Igbp1 (Uncharacterized protein) in Cavia porcellus

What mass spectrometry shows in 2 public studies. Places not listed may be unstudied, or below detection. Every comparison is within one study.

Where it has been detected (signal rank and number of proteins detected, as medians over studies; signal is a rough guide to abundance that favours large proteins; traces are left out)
  retina; no. 1800 of 6600 (1 study)
  choroid; no. 3100 of 6700 (1 study)
  sclera; no. 3400 of 6100 (1 study)

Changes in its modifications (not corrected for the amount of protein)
  S233 phosphorylation (XP_003471062.1): left ventricle free wall of guinea pig hearts | aortic constriction plus isoproterenol heart failure vs sham control | 1.3x lower (n=4)